## Protein cordon-bleu (COBL) in Homo sapiens [O75128]

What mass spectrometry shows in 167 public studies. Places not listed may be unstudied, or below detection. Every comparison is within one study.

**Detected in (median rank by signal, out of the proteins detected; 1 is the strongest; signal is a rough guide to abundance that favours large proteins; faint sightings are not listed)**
• EBC-1 cells | #720 of 7100 (1 study)
• ovarian tumor | #810 of 6400 (1 study)
• left atrium | #1200 of 5300 (1 study)
• heart left ventricle | #1300 of 4300 (4 studies, 380 to 3100)
• prostate cancer organoids | #1700 of 7100 (1 study)
• right atrium | #1500 of 5200 (2 studies, 1100 to 1900)
• heart | #1400 of 4200 (3 studies, 1300 to 2000)
• interventricular septum | #1600 of 5400 (1 study)
• soleus muscle | #1400 of 3600 (1 study)
• TT cells | #2100 of 8100 (1 study)
• skeletal muscle | #1200 of 2600 (10 studies, middle half 1100 to 1400)
• muscle-tendon tissue | #1400 of 3000 (1 study)
• skeletal muscle fibers | #1300 of 2400 (3 studies, 1200 to 1700)
• Panc 10.05 cells | #1900 of 5500 (1 study)
• NCI-H292 cells | #2000 of 6000 (1 study)
• right ventricle myocardium | #1400 of 2600 (1 study)
• trophectoderm-like cells | #2500 of 8600 (1 study)
• exocrine pancreas | #2300 of 6700 (1 study)
• kidney tubulointerstitium | #2400 of 6800 (1 study)
• cultured breast cell line | #2400 of 6900 (1 study)
• motor cortex | #1700 of 3000 (1 study)
• pancreatic islets | #2700 of 6900 (1 study)
• NCI-H1568 cells | #2700 of 7200 (1 study)
• kidney tubules | #2300 of 5000 (1 study)
• midbrain organoids | #2600 of 6300 (1 study)
• hepatocytes | #2400 of 5200 (2 studies)
• PSN1 cells | #3200 of 8900 (1 study)
• embryoid bodies | #3300 of 9500 (1 study)
• SU.86.86 cells | #3100 of 7900 (1 study)
• glioblastoma cells | #2900 of 7200 (1 study)
• myocardium | #1900 of 2800 (1 study)
• prefrontal cortex | #3200 of 8500 (1 study)
• kidney cortex | #2700 of 6200 (1 study)
• hepatic progenitor cells | #2000 of 3400 (1 study)
• left ventricle myocardium | #1900 of 2700 (1 study)
• Calu-3 cells | #3100 of 7400 (2 studies, 2500 to 3700)
• SK-BR-3 cells | #2700 of 5700 (2 studies, 2500 to 2900)
• VL-17A cells | #2800 of 6100 (1 study)
• esophagus | #2800 of 6000 (1 study)
• BT-474 cells | #3200 of 7700 (2 studies, 2100 to 4400)
• left ventricle | #2600 of 5000 (5 studies, 920 to 3200)
• 22Rv1 cells | #2700 of 5100 (1 study)
• Caco-2 cells | #3100 of 6800 (3 studies, 2700 to 3900)
• Caco-2 cells (Homo sapiens with Severe acute respiratory syndrome coronavirus 2) | #3200 of 6300 (2 studies, 2500 to 3900)
• KYSE-270 cells | #3700 of 8300 (1 study)
• LM3 cells | #2900 of 5300 (1 study)
• T47D cells | #3100 of 5600 (1 study)
• HEK293T cells | #3800 of 7600 (3 studies, 3500 to 5200)
• liver | #3600 of 6500 (4 studies, 2900 to 4400)
• LS180 cells | #4600 of 11000 (1 study)
• COR-L24 cells | #4100 of 8500 (1 study)
• trophoblast stem cells | #3200 of 5200 (2 studies, 2300 to 4100)
• induced pluripotent stem cells | #3900 of 7600 (8 studies, middle half 3100 to 4600)
• colon goblet cells | #3700 of 6800 (1 study)
• HEK293 cells | #4100 of 8100 (5 studies, 3800 to 5900)
• induced hepatocytes | #3500 of 5900 (1 study)
• AsPC-1 cells | #3700 of 6700 (1 study)
• LS1034 cells | #4100 of 7900 (1 study)
• Calu-3 cells (Homo sapiens with Severe acute respiratory syndrome coronavirus 2) | #4000 of 7400 (3 studies, 2600 to 4700)
• Hep3B2.1-7 cells | #3800 of 6600 (1 study)
• VCaP cells | #4000 of 7100 (1 study)
• Merkel cell carcinoma xenograft tumor (Homo sapiens with Mus musculus) | #4900 of 11000 (1 study)
• foreskin fibroblasts | #4500 of 8800 (1 study)
• HaCaT cells (Homo sapiens with Human alphaherpesvirus 1) | #3900 of 6600 (1 study)
• SW620 cells | #4200 of 7300 (2 studies, 4000 to 4400)
• SW480 cells | #4400 of 7900 (5 studies, 3700 to 5100)
• LNCaP cells | #4800 of 8800 (1 study)
• jejunal enterocytes | #4000 of 6200 (1 study)
• KM12 cells | #4200 of 6700 (1 study)
• MCF10A cells | #4400 of 7300 (3 studies, 3800 to 5400)
• germinal vesicle oocytes | #4000 of 6000 (1 study)
• MCF7 and T47D cells | #4500 of 7400 (1 study)
• liver spheroids | #4100 of 5900 (1 study)
• Huh7 cells | #5400 of 10000 (2 studies, 5100 to 5700)
• LNCaP AI cells | #4400 of 6700 (1 study)
• GP2d cells | #4200 of 6200 (1 study)
• cultured cancer cells | #5000 of 8300 (1 study)
• colorectal cancer organoids | #4400 of 6400 (1 study)
• HepG2 cells | #4400 of 6500 (4 studies, 3100 to 5800)
• white matter | #4600 of 6900 (1 study)
• RKO cells | #4600 of 7000 (1 study)
• hESC-derived organoids | #4600 of 7200 (1 study)
• OV231 cells | #4700 of 7200 (1 study)
• DLD-1 cells | #5200 of 8900 (3 studies, 2800 to 5500)
• metastatic pancreatic ductal adenocarcinoma tumor | #4600 of 7000 (1 study)
• jejunal mucosa | #4500 of 6400 (1 study)
• MCF7 cells | #5000 of 7800 (3 studies, 3800 to 6000)
• kidney tubular epithelial cells | #5600 of 9200 (1 study)
• HaCaT cells | #5500 of 9000 (2 studies, 5300 to 5800)
• embryonic stem cells | #5600 of 9000 (1 study)
• colon organoids | #5200 of 7400 (1 study)
• HCT116 cells | #6600 of 11000 (1 study)
• SNU-C5 cells (Homo sapiens with Escherichia coli) | #6200 of 9100 (1 study)
• T-REx-293 cells | #6200 of 8900 (1 study)
• MDA-MB-468 cells | #7400 of 11000 (1 study)
• SK-MEL-28 cells | #7500 of 11000 (1 study)

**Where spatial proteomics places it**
• nucleus (UniProt gives cell membrane and cytoplasm) | NCI-H1568 cells, NCI-H1975 cells
• nucleosol (UniProt gives cell membrane and cytoplasm) | HCC827 cells

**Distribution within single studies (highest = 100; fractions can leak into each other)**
• prostate cancer cell lines 100, biliary tract cancer cell lines 92, stomach cancer cell lines 62, large intestine cancer cell lines 56, down to thyroid cancer cells 8
• SK-BR-3 cells 100, MCF7 cells 62, LCC2 cells 37, HCC1937 cells 33, down to BT-549 cells 20
• HCC1419 cells 100, HCC1143 cells 68, T47D cells 66, MCF7 cells 55, down to HCC38 cells 20
• HCC1599 cells 100, SUM185PE cells 39, HCC2157 cells 36, HCC1937 cells 24, down to MDA-MB-468 cells 17
• induced pluripotent stem cells 100, RKO cells 29, HT-29 cells 21
• embryonic stem cells 100, embryoid bodies 99, foreskin fibroblasts 52
• Kasumi-9 cells 100, P30-OHKUBO cells 62, NALM-6 cells 38, COG-LL-402h cells 29, down to CCRF-SB cells 3
• TT cells 100, SU.86.86 cells 52, KYSE-270 cells 36, COR-L24 cells 31
• Panc 10.05 cells 100, AsPC-1 cells 30, HPAC cells 15

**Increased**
• Torin plus CK2 inhibitor vs Torin alone — cultured human cells (FamC set) — 1.4× (n=4)
• cPDS vs untreated — human HEK293T cells — 1.7× (n=5)
• induced hepatocytes vs iPSCs, both control — induced hepatocytes differentiated from human iPSCs in culture vs human induced pluripotent stem cells — 1.6× (n=5)
• day 7 of differentiation vs day 0 iPSCs — human Ff-I01 iPSCs differentiated into hepatocyte-like cells in 2D culture — 2.1× (n=3)
• day 9 of differentiation vs day 0 iPSCs — human Ff-I01 iPSCs differentiated into hepatocyte-like cells in 2D culture — 2.8× (n=3)
• day 11 of differentiation vs day 0 iPSCs — human Ff-I01 iPSCs differentiated into hepatocyte-like cells in 2D culture — 4.9× (n=3)
• day 13 of differentiation vs day 0 iPSCs — human Ff-I01 iPSCs differentiated into hepatocyte-like cells in 2D culture — 7.8× (n=3); this study has 2 more such comparisons
• apical-out suspension culture vs Matrigel culture, both in differentiation medium for 6 days — human jejunal enteroids derived from adult stem cells — 4.3× (n=4)
• 10 nM R1881 vs ethanol vehicle — human LNCaP cells grown in charcoal-stripped serum medium — 2.1× (n=3)
• day 10 vs day 1 of differentiation, without IGF1 — primary human myotubes differentiated in culture from skeletal muscle myoblasts in serum-free medium — quantified only in -IGF1 day 10 (n=4)
• day 10 vs day 1 of differentiation, with IGF1 — primary human myotubes differentiated in culture from skeletal muscle myoblasts in serum-free medium — quantified only in +IGF1 day 10 (n=4)
• 500 nM brequinar (7 days) vs DMSO — human PaTu-8902 pancreatic cancer cells — 2.2× (n=3)
• 5 uM brequinar (7 days) vs DMSO — human PaTu-8902 pancreatic cancer cells — 2× (n=3)
• 1 nM R1881 for 14 h vs DMSO — human VCaP prostate cancer cells after 2 days in hormone-deprived medium — 1.6× (n=3)
• 1 nM R1881 for 28 h vs DMSO — human VCaP prostate cancer cells after 2 days in hormone-deprived medium — 1.6× (n=3)

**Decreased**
• PeS-9 (4 µM, 48 h) vs DMSO vehicle — human 22Rv1 prostate cancer cells — 2.1× (n=3)
• TNFa-mix vs untreated — human Caco-2 cells — 2.7× (n=6)
• cortical organoids (IDMA medium) vs undifferentiated iPSCs — 10-week cortical organoids differentiated from human induced pluripotent stem cells vs human induced pluripotent stem cells (UCLiOO017-A-1 line) — quantified only in iPSC (n=3)
• embryoid bodies vs iPSCs — embryoid bodies differentiated from human hi12 iPSCs vs human hi12 induced pluripotent stem cells — 2.5× (n=3)
• 5 µM FRB44 vs untreated — patient-derived GNS166 glioma stem cells cultured as adherent neural stem cell cultures — 1.7× (n=4)
• gefitinib-resistant HCC827/GR vs parental HCC827 — human HCC827 lung adenocarcinoma cells — 1.5× (n=3)
• JMJD5 knockout vs wild type — human HepG2 cells — 1.5× (n=3)
• MERS-CoV infection (24 h) vs mock — human Huh7 hepatoma cells — 1.6× (n=3)
• day 4 vs day 0 of neuronal differentiation — H9 human embryonic stem cells differentiating into induced neurons by NGN2 induction — 1.7× (n=2)
• day 6 vs day 0 of neuronal differentiation — H9 human embryonic stem cells differentiating into induced neurons by NGN2 induction — 2.7× (n=2)
• day 8 vs day 0 of neuronal differentiation — H9 human embryonic stem cells differentiating into induced neurons by NGN2 induction — 3.2× (n=2)
• day 10 vs day 0 of neuronal differentiation — H9 human embryonic stem cells differentiating into induced neurons by NGN2 induction — 3.6× (n=2)
• day 12 vs day 0 of neuronal differentiation — H9 human embryonic stem cells differentiating into induced neurons by NGN2 induction — 4.4× (n=2)
• lesional vs non-lesional skin of psoriasis patients — laser-microdissected inner epidermis (excluding stratum corneum) of human skin biopsies — 2.2× (n=8)
• lesional psoriasis skin vs healthy control skin — laser-microdissected inner epidermis (excluding stratum corneum) of human skin biopsies — 2.4× (n=8)
• live pathobiont cocktail (24 h) vs no treatment — preterm infant-derived intestinal epithelial organoid monolayers — 1.6× (n=3)
• iPSC-derived endothelial cells (day 21) vs undifferentiated iPSCs — human iPSC-derived endothelial cells vs human induced pluripotent stem cells — quantified only in iPSC (n=3)
• passage 0 vs day 17 of differentiation — human induced pluripotent stem cells differentiated into keratinocytes in culture — 1.9× (n=5)
• day 3 of neuronal differentiation vs undifferentiated iPSCs — human KOLF2.1J iPSCs differentiated into neurons in culture — 1.7× (n=5)
• triciribine (24 h) vs DMSO (24 h) — human KASUMI-2 acute lymphoblastic leukemia cells — 1.4× (n=4)
• lymphocyte-rich hepatocellular carcinoma vs adjacent normal tissue — formalin-fixed paraffin-embedded liver tissue from patients with hepatocellular carcinoma — 2.5× (n=13)
• compound T (48 h) vs DMSO — human LNCaP cells — 1.9× (n=3)
• squamous cell carcinoma vs adenocarcinoma — early-stage non-small cell lung cancer tumours — 1.7× (n=32)
• large cell carcinoma vs adenocarcinoma — early-stage non-small cell lung cancer tumours — 1.5× (n=22)
• long-term estrogen-deprived (LTED) vs parental, both serum-starved and unstimulated — human MCF7 breast cancer cells — 2.5× (n=3)
• tamoxifen-resistant (TAMR) vs parental, both serum-starved and unstimulated — human MCF7 breast cancer cells — 1.6× (n=3)
• long-term estrogen-deprived (LTED) cells in their own estrogen-free medium vs parental cells in normal medium — human MCF7 breast cancer cells — 2× (n=3)
• long-term estrogen deprivation vs parental regular medium — human MCF7 breast cancer cells — 1.9× (n=3)
• 48 h after enzymatic dissociation vs undissociated monolayer — human induced pluripotent stem cell-derived retinal pigment epithelium monolayers — 1.4× (n=3)
• 10-fold excess cysteine vs complete medium (24 h) — human SKBR3 cells — 1.9× (n=3)
• 1 day vs 0 min of differentiation — human pluripotent stem cells differentiating into cerebral organoids — 1.8× (n=4)
• 4 days vs 0 min of differentiation — human pluripotent stem cells differentiating into cerebral organoids — 3.2× (n=4)
• 8 days vs 0 min of differentiation — human pluripotent stem cells differentiating into cerebral organoids — 3.4× (n=4)

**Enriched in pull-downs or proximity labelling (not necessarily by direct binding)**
• KRAS G12D PhastID pull-down vs no-bait control — PhastID proximity-labeling streptavidin pull-downs from human A549 cells — 3.2× (n=3)
• LNA phosphorothioate SSO pull-down vs beads alone — streptavidin bead pull-downs from lysates of differentiated human KM571 muscle cells — quantified only in LNA SSO (n=3)
• tcDNA TSB-C1 pull-down vs beads alone — streptavidin bead pull-downs from lysates of differentiated human KM571 muscle cells — quantified only in tcDNA TSB-C1 (n=3)
• tcDNA TSB-T3 pull-down vs beads alone — streptavidin bead pull-downs from lysates of differentiated human KM571 muscle cells — quantified only in tcDNA TSB-T3 (n=3)
• EPHB6-BirA*-FLAG pull-down vs YFP-BirA*-FLAG control — streptavidin pull-downs from human Flp-In T-REx HEK293 cells expressing BirA* fusion proteins, treated with tetracycline and biotin — quantified only in EPHB6 bait (n=3)
• anti-CCT3 IP vs mock IgG IP, nuclear fraction — pull-downs from the nuclear fraction of DSP-crosslinked human HEK293-F cells — quantified only in nucleus CCT3 (n=4)
• EPHA2-BirA*-FLAG BioID vs YFP-BirA*-FLAG control — streptavidin pull-downs from human HEK293 T-REx cells expressing BirA*-FLAG fusions, induced with tetracycline and treated with biotin — quantified only in EPHA2 BioID (n=3)
• MFN2 pull-down vs IgG control pull-down, in wild-type cells — anti-MFN2 immunoprecipitations from human MShef11 embryonic stem cells vs anti-IgG control immunoprecipitations from human MShef11 embryonic stem cells — 3.4× (n=3)
• anti-BOLL pull-down vs IgG control pull-down — immunoprecipitates from oocyte-like cells differentiated from human H9 embryonic stem cells with BMP4 and BOLL overexpression — 4.5× (n=2)

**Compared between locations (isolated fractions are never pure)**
• foreskin fibroblasts vs HS980 embryonic stem cells — Homo sapiens — 1.9× lower (n=3)
• hepatic stellate cells vs hepatocytes — Homo sapiens — quantified only in Hepatocytes (n=3)
• HT-29 cells vs iPSCs — Homo sapiens — 4.3× lower (n=3)
• liver sinusoidal endothelial cells vs hepatocytes — Homo sapiens — quantified only in Hepatocytes (n=3)
• RKO cells vs iPSCs — Homo sapiens — 3.3× lower (n=3)
• small extracellular vesicles vs cell lysate — human SW620 colorectal cancer cells — quantified only in SW620 sEV (n=3)

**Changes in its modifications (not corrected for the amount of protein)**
• K650 acetylation (O75128): MS-275 (3 µM, 24 h) vs untreated — human HAP1 cells — 1.5× higher (n=3)
• S1142 phosphorylation (O75128): 10% serum (10 min) vs untreated — human DLD-1 cells — 8.9× higher (n=4)
• S1171 phosphorylation (O75128): 10% serum (10 min) vs untreated — human BT-474 cells — 4.7× lower (n=4)
• S1202 phosphorylation (O75128): 10% serum (10 min) vs untreated — human HaCaT cells — 2× higher (n=4)
• S234 phosphorylation (O75128): MRTX1257 (72 h) vs DMSO — human NCI-H358 lung cancer cells — 2.7× higher (n=4)
• S235 phosphorylation (O75128): MRTX1257 (72 h) vs DMSO — human NCI-H358 lung cancer cells — 2.1× higher (n=4)
• S235 phosphorylation (O75128): 1 day vs 0 min of differentiation — human pluripotent stem cells differentiating into cerebral organoids — 1.9× lower (n=4)
• S235 phosphorylation (O75128): 4 days vs 0 min of differentiation — human pluripotent stem cells differentiating into cerebral organoids — 3.6× lower (n=4)
• S235 phosphorylation (O75128): 8 days vs 0 min of differentiation — human pluripotent stem cells differentiating into cerebral organoids — 3.3× lower (n=4)
• S235 phosphorylation (O75128): LB-100 (4 µM, 12 h) vs untreated — human SW-480 colorectal adenocarcinoma cells — 2.1× higher (n=4)
• S269 phosphorylation (O75128): 10% serum (10 min) vs untreated — human DLD-1 cells — 1.5× lower (n=4)
• S269 phosphorylation (O75128): 10% serum (10 min) vs untreated — human HaCaT cells — 2.7× lower (n=4)
• S284 phosphorylation (O75128): 10% serum (10 min) vs untreated — human HaCaT cells — 3.2× lower (n=4)
• S287 phosphorylation (O75128): 10% serum (10 min) vs untreated — human HaCaT cells — 1.9× higher (n=4)
• S324 phosphorylation (O75128): 10% serum (10 min) vs untreated — human DLD-1 cells — 1.7× lower (n=4)
• S324 phosphorylation (O75128): Salmonella infection (30 min) vs uninfected — human HCT116 cells — 2× lower (n=3)
• S324 phosphorylation (O75128): Salmonella infection for 2 h vs 30 min — human HCT116 cells — 1.6× higher (n=3)
• S324 phosphorylation (O75128): lapatinib (24 h) vs DMSO — human OE19 oesophageal adenocarcinoma cells — 1.7× higher (n=3)
• S347 phosphorylation (O75128): 10% serum (10 min) vs untreated — human HaCaT cells — 2.3× lower (n=4)
• S347 phosphorylation (O75128): 1 day vs 0 min of differentiation — human pluripotent stem cells differentiating into cerebral organoids — 1.8× lower (n=4)
• S347 phosphorylation (O75128): 4 days vs 0 min of differentiation — human pluripotent stem cells differentiating into cerebral organoids — 2.5× lower (n=4)
• S347 phosphorylation (O75128): 8 days vs 0 min of differentiation — human pluripotent stem cells differentiating into cerebral organoids — 2.7× lower (n=4)
• S440 phosphorylation (O75128): cisplatin for 24 h vs untreated, V5-CT45 cells — human OVCAR5 ovarian cancer cells — quantified only in CT45 untreated (n=4)
• S47 phosphorylation (O75128): 10% serum (10 min) vs untreated — human DLD-1 cells — 1.8× lower (n=4)
• S566 phosphorylation (O75128): 10% serum (10 min) vs untreated — human BT-474 cells — 2.6× lower (n=4)
• S574 phosphorylation (O75128): 10% serum (10 min) vs untreated — human HaCaT cells — 1.6× higher (n=4)
• S61 phosphorylation (O75128): 10% serum (10 min) vs untreated — human BT-474 cells — 1.6× lower (n=4)
• S741 phosphorylation (O75128): 10% serum (10 min) vs untreated — human BT-474 cells — 2.4× higher (n=4)
• S741 phosphorylation (O75128): 10% serum (10 min) vs untreated — human DLD-1 cells — 4.7× higher (n=4)
• S741 phosphorylation (O75128): LB-100 (4 µM, 12 h) vs untreated — human SW-480 colorectal adenocarcinoma cells — 1.8× higher (n=4)
• S815 phosphorylation (O75128): 1 day vs 0 min of differentiation — human pluripotent stem cells differentiating into cerebral organoids — 2.3× lower (n=4)
• S815 phosphorylation (O75128): 4 days vs 0 min of differentiation — human pluripotent stem cells differentiating into cerebral organoids — 3.9× lower (n=4)
• S815 phosphorylation (O75128): 8 days vs 0 min of differentiation — human pluripotent stem cells differentiating into cerebral organoids — 3.9× lower (n=4)
• S962 phosphorylation (O75128): LB-100 (4 µM, 12 h) vs untreated — human SW-480 colorectal adenocarcinoma cells — 1.9× higher (n=4)
• T265 phosphorylation (O75128): 10% serum (10 min) vs untreated — human DLD-1 cells — 4.4× lower (n=4)